**Ethylparaben sulfate**

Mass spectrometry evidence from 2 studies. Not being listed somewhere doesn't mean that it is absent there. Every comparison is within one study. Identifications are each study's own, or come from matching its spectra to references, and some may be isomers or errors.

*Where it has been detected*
  blood plasma (Homo sapiens): 2 studies

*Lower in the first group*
  obesity without neuropathy vs lean controls, in blood plasma of obese adults vs blood plasma of lean adults without neuropathy: 3.1× (n=43)
  obese with neuropathy vs lean controls, in blood plasma of obese adults vs blood plasma of lean adults without neuropathy: 2.8× (n=43)